Macaca mulatta Ectonucleotide pyrophosphatase/phosphodiesterase 2 (ENPP2)

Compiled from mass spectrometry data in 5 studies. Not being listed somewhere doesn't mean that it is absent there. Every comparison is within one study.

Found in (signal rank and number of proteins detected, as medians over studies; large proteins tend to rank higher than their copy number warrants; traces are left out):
• cerebrospinal fluid  rank 11 of 750 (1 study)
• aqueous humor  rank 29 of 170 (1 study)
• seminal plasma  rank 360 of 1600 (1 study)
• pituitary gland  rank 2900 of 7200 (1 study)
• adrenal gland  rank 4800 of 7100 (1 study)

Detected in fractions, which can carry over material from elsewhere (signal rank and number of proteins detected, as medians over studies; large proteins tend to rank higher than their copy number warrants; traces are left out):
• amniotic fluid, depleted of abundant proteins  rank 180 of 1300 (1 study)

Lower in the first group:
• albumin-depleted amniotic fluid from pregnant rhesus macaques; gestation day 110 vs day 85: 1.8x (n=7)
• albumin-depleted amniotic fluid from pregnant rhesus macaques; gestation day 135 vs day 85: 2x (n=7)
• aqueous humor of rhesus macaques with porcine corneal xenografts; rejection ongoing vs surviving non-rejected graft: 4.7x (n=5)
• aqueous humor of rhesus macaques with porcine corneal xenografts; graft rejection vs surviving non-rejected graft: 25x (n=5)